Saccharomyces cerevisiae RHO4 (GTP-binding protein RHO4) [Q00246]

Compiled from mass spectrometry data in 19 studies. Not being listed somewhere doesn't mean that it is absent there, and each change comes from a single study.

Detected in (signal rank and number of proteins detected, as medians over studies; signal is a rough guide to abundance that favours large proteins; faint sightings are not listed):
* cultured cells [#2400 of 4100 (14 studies, middle half 2100 to 2700)]

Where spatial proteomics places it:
* plasma membrane [yeast cells]

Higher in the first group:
* 37 °C for 30 min vs 25 °C — insoluble pellet fraction of Saccharomyces cerevisiae cultures — 8.1× (n=3)
* pho81 deletion vs wild type, both under phosphate starvation — Saccharomyces cerevisiae W303-derived yeast cells — 1.7× (n=3)
* atg13 pho81 double deletion vs wild type, both under phosphate starvation — Saccharomyces cerevisiae W303-derived yeast cells — 1.5× (n=3)
* desiccated and rehydrated soluble fraction vs total lysate — clarified lysate of Saccharomyces cerevisiae BY4742 cells from log-phase culture — 1.7× (n=3)

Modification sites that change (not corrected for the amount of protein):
* S196 phosphorylation (Q00246): starvation vs exponential growth — Saccharomyces cerevisiae BY4741 cells — 3.6× higher (n=2)
* S268 phosphorylation (Q00246): starvation vs exponential growth — Saccharomyces cerevisiae BY4741 cells — 3.4× lower (n=2)
* S276 phosphorylation (Q00246): starvation vs exponential growth — Saccharomyces cerevisiae BY4741 cells — quantified only in Exponential (n=2)
* S58 phosphorylation (Q00246): 8 days of starvation vs exponential growth, both untreated — Saccharomyces cerevisiae cells grown in SD medium — 15× lower (n=3)
* S58 phosphorylation (Q00246): starvation vs exponential growth — Saccharomyces cerevisiae BY4741 cells — 8.5× lower (n=2)
* T47 phosphorylation (Q00246): rapamycin for 1 h vs untreated, in npr1 deletion cells — Saccharomyces cerevisiae cells grown in synthetic dextrose complete medium — 2.3× higher (n=3)
* T47 phosphorylation (Q00246): nitrogen starvation vs exponential growth, wild type — Saccharomyces cerevisiae wild-type cells grown in synthetic dextrose complete medium — 2× higher (n=6)